# Plasma amino acids in type 1 diabetes with poor glycemic control versus non-diabetic adults

Fasting morning plasma was compared between adults with type 1 diabetes whose blood glucose was poorly controlled and adults without diabetes. The diabetic participants kept taking insulin on their usual regimen, so this contrasts chronic poor control with normal metabolism, not acute insulin withdrawal. Amino acids were quantified by targeted liquid chromatography–tandem mass spectrometry.

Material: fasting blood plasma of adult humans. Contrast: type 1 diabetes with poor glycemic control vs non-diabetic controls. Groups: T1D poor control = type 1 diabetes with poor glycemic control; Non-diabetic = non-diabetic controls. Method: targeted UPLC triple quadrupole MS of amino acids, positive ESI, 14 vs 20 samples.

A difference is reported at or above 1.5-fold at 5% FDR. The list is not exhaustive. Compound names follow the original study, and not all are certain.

Of 37 compounds tested, 2 were higher and none lower in “T1D poor control” than in “Non-diabetic”.

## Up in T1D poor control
Aspartic acid: 5.2x, 14/14 agree; Citrulline: 1.7x, 14/14 agree.

Aspartic acid and citrulline, both linked to the urea cycle and to nitric oxide–arginine metabolism, are higher in poorly controlled diabetes. Plasma aspartate is present at very low concentrations and can be raised by release from blood cells during sample handling, so its large fold change should be read with some caution.